== Snrpe, Small nuclear ribonucleoprotein E, Mus musculus (entries 1 to 191 of 383) ==

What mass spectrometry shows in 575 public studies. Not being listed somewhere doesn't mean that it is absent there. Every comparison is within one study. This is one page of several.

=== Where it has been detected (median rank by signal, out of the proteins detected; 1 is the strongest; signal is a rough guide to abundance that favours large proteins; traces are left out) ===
• Neuro-2a cells; no. 240 of 6900 (3 studies, 80 to 1500)
• blood myeloid cells; no. 220 of 6000 (1 study)
• hematopoietic progenitor cells; no. 270 of 6600 (1 study)
• MIN6 cells; no. 320 of 8300 (1 study)
• bone marrow; no. 330 of 7600 (2 studies, 310 to 360)
• Hepa 1-6 cells; no. 300 of 6100 (2 studies, 210 to 390)
• spinal cord macrophages; no. 360 of 8400 (1 study)
• cultured microglia; no. 330 of 7000 (1 study)
• pancreatic cancer organoids; no. 290 of 5100 (1 study)
• thymus; no. 370 of 7900 (2 studies, 250 to 490)
• calvarial osteoblasts; no. 300 of 4800 (1 study)
• marginal zone B cells; no. 330 of 4900 (1 study)
• splenic marginal zone B cells; no. 330 of 4900 (1 study)
• dentate gyrus granule cell layer; no. 290 of 3700 (1 study)
• intestinal epithelial cells; no. 430 of 7300 (1 study)
• activated T cells; no. 240 of 2300 (1 study)
• microglia; no. 390 of 6000 (9 studies, middle half 220 to 980)
• astrocytes; no. 440 of 6800 (2 studies, 380 to 510)
• small cell lung cancer cells; no. 420 of 5700 (1 study)
• aortic root; no. 280 of 2400 (1 study)
• cardiac outflow tract; no. 480 of 6200 (1 study)
• MEF cells; no. 430 of 5100 (1 study)
• rod photoreceptors; no. 200 of 1100 (1 study)
• C2C12 myoblasts; no. 270 of 1700 (1 study)
• spleen; no. 550 of 7000 (10 studies, middle half 190 to 1500)
• neuroblastoma tumor; no. 600 of 8200 (2 studies, 330 to 870)
• spinal cord stem cell cultures; no. 480 of 4900 (1 study)
• preCFU-E bone marrow progenitors; no. 460 of 4400 (1 study)
• peritoneal macrophages; no. 570 of 6800 (1 study)
• Hoxb8 progenitor cells; no. 480 of 4800 (1 study)
• mammary tumor cells; no. 370 of 2800 (2 studies, 110 to 640)
• Pfa1 cells; no. 460 of 4100 (1 study)
• activated B cells; no. 640 of 7800 (2 studies, 440 to 850)
• granulosa cells; no. 420 of 3200 (1 study)
• primary myoblasts; no. 530 of 5000 (2 studies, 120 to 940)
• neural stem cells; no. 500 of 4000 (3 studies, 420 to 1200)
• anterior presomitic mesoderm; no. 690 of 7500 (1 study)
• somites; no. 700 of 7500 (1 study)
• muscle stem cells; no. 630 of 5900 (2 studies, 220 to 1000)
• jejunum; no. 620 of 5400 (3 studies, 250 to 790)
• hippocampal neurons; no. 720 of 7300 (2 studies, 660 to 790)
• preMegE bone marrow progenitors; no. 550 of 4200 (1 study)
• splenic red pulp macrophages; no. 680 of 6400 (1 study)
• stomach; no. 760 of 7700 (3 studies, 400 to 1500)
• glomeruli; no. 860 of 9700 (1 study)
• gastruloids; no. 620 of 5000 (1 study)
• neocortex; no. 640 of 5100 (1 study)
• tibialis anterior muscle; no. 500 of 3000 (1 study)
• mIMCD-3 cells; no. 660 of 5100 (2 studies, 130 to 1200)
• IMG microglial cells; no. 830 of 7700 (2 studies, 510 to 1200)
• primary neurons; no. 910 of 9200 (1 study)
• cortical neurons (Mus musculus with West Nile virus); no. 660 of 4800 (1 study)
• spleen T cells; no. 560 of 3300 (1 study)
• head; no. 740 of 5800 (1 study)
• intestinal organoids; no. 710 of 5300 (2 studies, 350 to 1100)
• retinal progenitor cells; no. 680 of 4700 (1 study)
• skin; no. 770 of 5500 (2 studies, 310 to 1200)
• C2C12 myotubes; no. 640 of 3800 (3 studies, 450 to 920)
• pancreatic epithelial cells; no. 770 of 5400 (1 study)
• embryonic cerebral cortex; no. 830 of 6200 (2 studies, 800 to 860)
• intestine; no. 930 of 7600 (3 studies, 660 to 1000)
• cortical cultures (Mus musculus with Human alphaherpesvirus 1); no. 700 of 4100 (1 study)
• nucleus accumbens; no. 800 of 5400 (1 study)
• activated splenocytes; no. 800 of 5000 (1 study)
• fetal liver HSPCs; no. 690 of 3800 (1 study)
• macrophages; no. 850 of 5500 (2 studies, 540 to 1200)
• CD8+ T cells; no. 900 of 6100 (14 studies, middle half 350 to 1200)
• blood progenitor cells; no. 1100 of 8300 (1 study)
• cecal submucosal edema; no. 540 of 2100 (1 study)
• cytotoxic T cells; no. 970 of 6600 (5 studies, 610 to 1600)
• tail tendon; no. 580 of 2300 (1 study)
• bone marrow stromal cells; no. 350 of 800 (1 study)
• posterior presomitic mesoderm; no. 1100 of 7400 (1 study)
• cortical neurons; no. 870 of 4900 (9 studies, middle half 690 to 1100)
• embryonic fibroblasts; no. 880 of 5000 (23 studies, middle half 530 to 1400)
• cortical cultures; no. 820 of 4200 (1 study)
• CD4+ T cells; no. 960 of 5900 (8 studies, middle half 530 to 1300)
• small intestine epithelium; no. 820 of 4200 (2 studies, 640 to 1000)
• ovary; no. 1100 of 6900 (2 studies, 230 to 1900)
• gonadal adipose tissue; no. 1000 of 6400 (1 study)
• large intestine; no. 1100 of 7300 (1 study)
• cortical GFP-negative cells; no. 810 of 3900 (2 studies, 720 to 900)
• glomerulus; no. 1000 of 6100 (3 studies, 110 to 2200)
• pancreas; no. 1100 of 7400 (2 studies, 900 to 1400)
• kidney medullary cells; no. 860 of 4200 (1 study)
• small intestine; no. 1000 of 6000 (2 studies, 550 to 1500)
• bone marrow-derived macrophages (Mus musculus with Mycobacterium avium); no. 620 of 2100 (1 study)
• cone photoreceptors; no. 450 of 1100 (1 study)
• Hoxb8-derived neutrophils; no. 850 of 3900 (1 study)
• brain endothelial cells; no. 1000 of 5500 (3 studies, 440 to 1500)
• forearm bone; no. 1100 of 6400 (1 study)
• BV-2 cells; no. 1100 of 6000 (5 studies, 510 to 1500)
• embryonic stem cells; no. 1000 of 5000 (23 studies, middle half 460 to 1300)
• neural progenitor cells; no. 690 of 2400 (3 studies, 410 to 810)
• alveolar macrophages; no. 910 of 4000 (1 study)
• 3T3-L1 adipocytes; no. 790 of 3000 (1 study)
• skeletal muscle; no. 890 of 3700 (9 studies, middle half 710 to 1400)
• periodontal ligament; no. 330 of 500 (1 study)
• hippocampal CA pyramidal cell layer; no. 900 of 3800 (1 study)
• dorsal root ganglion; no. 1400 of 8800 (2 studies, 780 to 2000)
• left ventricle; no. 880 of 3500 (2 studies, 620 to 1200)
• gonadal white adipocytes; no. 1300 of 7600 (1 study)
• spleen B cells; no. 1200 of 5900 (2 studies, 720 to 1600)
• CGR8 cells; no. 1200 of 6000 (1 study)
• NIH-3T3 cells; no. 970 of 4100 (8 studies, middle half 690 to 1200)
• LM3 cells; no. 1200 of 5800 (1 study)
• oocytes; no. 1000 of 4700 (2 studies, 720 to 1400)
• mast cells; no. 1200 of 6600 (1 study)
• cornea; no. 460 of 880 (1 study)
• Y1 cells; no. 900 of 3400 (1 study)
• CLU177 cells; no. 990 of 4100 (1 study)
• testis; no. 1200 of 6200 (6 studies, 280 to 2600)
• subcutaneous white adipose tissue; no. 1200 of 6100 (3 studies, 1100 to 1200)
• hypothalamus; no. 1300 of 7100 (3 studies, 1000 to 2200)
• round spermatids; no. 1200 of 6100 (2 studies, 240 to 2300)
• bone marrow monocytes; no. 1000 of 4100 (1 study)
• right atrium; no. 1200 of 5500 (2 studies, 410 to 2000)
• pelvis; no. 1300 of 6100 (1 study)
• monocytic MDSCs; no. 720 of 1900 (1 study)
• femur; no. 1000 of 3700 (2 studies, 740 to 1300)
• bEnd.3 cells; no. 1200 of 5300 (2 studies, 1100 to 1400)
• blastocyst; no. 1100 of 4200 (5 studies, 550 to 1300)
• AML12 cells; no. 1100 of 4100 (3 studies, 530 to 1600)
• calvaria; no. 1200 of 4600 (1 study)
• AML cells; no. 1300 of 5600 (1 study)
• cornea (Mus musculus with Homo sapiens); no. 500 of 830 (1 study)
• γδT17 cells; no. 1400 of 6100 (1 study)
• LSK hematopoietic stem and progenitor cells; no. 680 of 1500 (1 study)
• pluripotent stem cells; no. 1500 of 7000 (1 study)
• olfactory bulb; no. 1300 of 5200 (2 studies, 1100 to 1400)
• back skin; no. 1100 of 3600 (1 study)
• immortalized macrophages; no. 1100 of 3400 (2 studies, 620 to 1500)
• MutuDC cells; no. 1500 of 6400 (1 study)
• left atrium; no. 1300 of 5300 (2 studies, 440 to 2200)
• late 1-cell embryo; no. 1300 of 5200 (2 studies, 710 to 2000)
• RAW264.7 cells; no. 1100 of 3300 (4 studies, 240 to 1700)
• iKras PDAC cells; no. 1300 of 5100 (1 study)
• pancreatic islets; no. 1600 of 7200 (4 studies, 590 to 3500)
• oocytes and preimplantation embryos; no. 960 of 2600 (1 study)
• CT26 cells; no. 860 of 2100 (1 study)
• superior mesenteric artery; no. 930 of 2400 (1 study)
• forepaw; no. 1100 of 3500 (1 study)
• retina; no. 1300 of 4400 (13 studies, middle half 310 to 1500)
• NCU10K cells; no. 1100 of 3600 (1 study)
• brown adipose tissue; no. 1400 of 5300 (7 studies, 900 to 3700)
• thoracic aorta; no. 1700 of 7900 (1 study)
• immortalized bone marrow-derived macrophages; no. 1200 of 3900 (4 studies, 830 to 2600)
• spinal cord; no. 1400 of 5300 (2 studies, 1100 to 1700)
• bone marrow-derived macrophages; no. 1200 of 3600 (11 studies, middle half 800 to 1700)
• cerebellum; no. 1500 of 6000 (7 studies, 380 to 2100)
• morula; no. 1300 of 4300 (2 studies, 960 to 1600)
• liver; no. 1500 of 5300 (54 studies, middle half 1100 to 2500)
• spermatocytes; no. 1700 of 7000 (1 study)
• bone marrow pro/pre-B cells; no. 1300 of 4200 (1 study)
• muscle satellite cells; no. 1000 of 2700 (1 study)
• T-cell blasts; no. 1300 of 4100 (1 study)
• heart; no. 1400 of 4500 (18 studies, middle half 1000 to 2100)
• colon; no. 1300 of 3900 (7 studies, 720 to 1900)
• pancreatic cancer cells; no. 1800 of 7100 (1 study)
• cancer-associated fibroblasts; no. 1600 of 5500 (1 study)
• osteoclasts; no. 1200 of 3400 (1 study)
• B cells; no. 1800 of 6800 (2 studies, 1200 to 2300)
• pericytes; no. 1500 of 5000 (1 study)
• ileum; no. 1700 of 6100 (1 study)
• lung; no. 1700 of 6000 (12 studies, middle half 980 to 2000)
• colon secretory progenitor cells; no. 730 of 1100 (1 study)
• C2C12 cells; no. 1700 of 6100 (2 studies, 940 to 2400)
• colon crypt stem cells; no. 870 of 1600 (1 study)
• hippocampus; no. 1700 of 5700 (18 studies, middle half 1100 to 2500)
• aorta; no. 1400 of 4200 (2 studies, 1400 to 1500)
• hepatoma cells; no. 2000 of 8600 (1 study)
• bone marrow neutrophils; no. 1400 of 3700 (2 studies, 410 to 2300)
• spermatogonia; no. 1700 of 5900 (2 studies, 1600 to 1800)
• Pfa1 embryonic fibroblasts; no. 980 of 1900 (1 study)
• trachea; no. 810 of 1300 (1 study)
• primary hepatocytes; no. 1600 of 4900 (2 studies, 1100 to 2100)
• embryo; no. 1700 of 5400 (2 studies, 1300 to 2100)
• T cells; no. 1600 of 5100 (4 studies, 480 to 3800)
• colon absorptive progenitor cells; no. 940 of 1600 (1 study)
• neural retina; no. 1800 of 6200 (2 studies, 1500 to 2200)
• leukemia stem cells; no. 1800 of 6100 (2 studies, 1500 to 2100)
• mixed forebrain culture; no. 1400 of 3300 (1 study)
• paw skin; no. 2000 of 6900 (2 studies, 1700 to 2200)
• ear dermis; no. 1000 of 2000 (1 study)
• induced regulatory T cells; no. 1500 of 3800 (1 study)
• late 2-cell embryo; no. 1800 of 5200 (2 studies, 1400 to 2100)
• hippocampal slice culture; no. 1000 of 1800 (1 study)
• naive CD8+ T cells; no. 1700 of 4700 (2 studies, 1500 to 1900)
• EpH4 cells; no. 1000 of 1800 (1 study)
• distal colon; no. 1900 of 6000 (1 study)
• pre-B cells; no. 1300 of 3000 (2 studies, 580 to 2100)